## Cannabidiol versus solvent in cultured human granulosa cells: proteome changes

Granulosa cells from patients undergoing assisted reproduction were cultured and exposed for 24 hours to 30 µM cannabidiol (CBD) or to the ethanol solvent alone. CBD is a non-psychoactive cannabis compound that activates the TRPV2 cation channel, which these cells express, though at this concentration it also acts on other targets.

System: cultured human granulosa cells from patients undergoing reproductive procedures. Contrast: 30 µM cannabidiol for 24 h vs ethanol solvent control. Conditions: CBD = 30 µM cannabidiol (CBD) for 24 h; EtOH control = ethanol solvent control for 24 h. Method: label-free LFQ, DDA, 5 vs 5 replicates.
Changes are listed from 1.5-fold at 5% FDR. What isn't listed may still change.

Of 2704 proteins tested, 2 were higher and 8 lower in “CBD” than in “EtOH control”.

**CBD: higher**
SQSTM1 (Sequestosome-1): 4.7-fold; SLC30A1 (Proton-coupled zinc antiporter SLC30A1): 1.9-fold.

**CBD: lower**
LMAN2 (Vesicular integral-membrane protein VIP36): 2.3-fold; COX6B1 (Cytochrome c oxidase subunit 6B1): 1.9-fold; NDUFS1 (NADH-ubiquinone oxidoreductase 75 kDa subunit, mitochondrial): 1.8-fold; NDUFA5 (NADH dehydrogenase [ubiquinone] 1 alpha subcomplex subunit 5): 1.7-fold; COX7A2 (Cytochrome c oxidase subunit 7A2, mitochondrial): 1.7-fold; NDUFA10 (NADH dehydrogenase [ubiquinone] 1 alpha subcomplex subunit 10, mitochondrial): 1.7-fold; NDUFS3 (NADH dehydrogenase [ubiquinone] iron-sulfur protein 3, mitochondrial): 1.6-fold; MRPL12 (Large ribosomal subunit protein bL12m): 1.5-fold.

Sequestosome-1 (p62/SQSTM1), an autophagy cargo receptor that builds up under cellular stress, rises most clearly. Most of the proteins that fall are subunits of mitochondrial respiratory complex I (NDUFS1, NDUFS3, NDUFA5, NDUFA10) and complex IV (COX6B1, COX7A2), which fits reports that CBD affects mitochondria. Not all of these effects need to go through TRPV2.